**Interferon-beta (100 U) versus vehicle in primary human CD4 T cells, late time point**

Primary human CD4 T cells were exposed to 100 U of interferon-beta or to vehicle and sampled at the sixth of seven time points. Type I interferon binds the IFNAR receptor and activates JAK1 and TYK2, which phosphorylate STAT1 and STAT2. These STATs then switch on hundreds of interferon-stimulated genes. Whole-cell protein levels were compared by label-free mass spectrometry.

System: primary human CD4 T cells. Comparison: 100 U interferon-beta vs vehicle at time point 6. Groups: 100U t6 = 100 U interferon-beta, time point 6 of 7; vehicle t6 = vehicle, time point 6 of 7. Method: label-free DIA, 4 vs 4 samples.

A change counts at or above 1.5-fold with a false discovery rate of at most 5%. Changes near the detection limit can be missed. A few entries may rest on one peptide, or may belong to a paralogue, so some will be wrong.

Of 7776 proteins compared, 42 were higher and 4 lower in “100U t6” than in “vehicle t6”.

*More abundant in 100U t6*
• IFIT3 | 15-fold, q=0.0002
• RSAD2 | 13-fold, q=5e-07
• IFI44 | 11-fold, q=7e-05
• IFIT2 | 6.8-fold, q=8e-07
• RGS1 | 6-fold, q=2e-05
• IRF7 | 5.7-fold, q=1e-06
• MX2 | 5-fold, q=6e-05
• MX1 | 4.7-fold, q=0.0001
• AIM2 | 4.5-fold, q=0.007
• EPSTI1 | 4-fold, q=9e-05
• OAS1 | 3.9-fold, q=5e-05
• APOL1 | 3.9-fold, q=0.001
• HELZ2 | 3.9-fold, q=6e-05
• TNFSF10 | 3.8-fold, q=2e-05
• HERC5 | 3.7-fold, q=0.01
• ISG15 | 3.3-fold, q=0.004
• OASL | 3.2-fold, q=2e-05
• IFIH1 | 3.1-fold, q=2e-05
• CHST12 | 2.8-fold, q=0.003
• HIF1A | 2.7-fold, q=0.02
• CMPK2 | 2.7-fold, q=8e-06
• DDX60L | 2.7-fold, q=0.0002
• CCR1 | 2.4-fold, q=0.04
• NT5C3A | 2.2-fold, q=2e-05
• RIGI | 2-fold, q=0.0001
• HSH2D | 1.9-fold, q=0.007
• GBP4 | 1.9-fold, q=0.004
• ZNFX1 | 1.9-fold, q=0.0002
• ECE1 | 1.8-fold, q=0.005
• PHF11 | 1.8-fold, q=0.0003
• TRANK1 | 1.8-fold, q=8e-05
• LAG3 | 1.7-fold, q=0.001
• DDX60 | 1.7-fold, q=0.0002
• PPM1K | 1.7-fold, q=0.04
• ISG20 | 1.7-fold, q=0.0004
• IFIT5 | 1.7-fold, q=0.003
• CLEC2B | 1.7-fold, q=0.0001
• PLSCR1 | 1.6-fold, q=0.005
• DAPP1 | 1.5-fold, q=0.04
• EIF2AK2 | 1.5-fold, q=0.0004

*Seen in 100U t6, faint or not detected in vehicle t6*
• IFIT1 | 4/4 replicates
• USP18 | 4/4 replicates

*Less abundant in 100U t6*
• LTB | 2.1-fold, q=0.002
• DUSP6 | 2.1-fold, q=0.005
• IL4R | 2-fold, q=0.001
• COX7B | 1.9-fold, q=0.03

The increases are dominated by classic interferon-stimulated antiviral proteins: the IFIT family, RSAD2 (viperin), IFI44, MX1 and MX2, the OAS enzymes, ISG15 and its ligase HERC5, IRF7, and the RNA sensors IFIH1 and RIG-I. IFIT1 and the ISG15 protease USP18 were detected only in treated cells. Lymphotoxin-beta and IL-4 receptor alpha are among the few proteins that fall.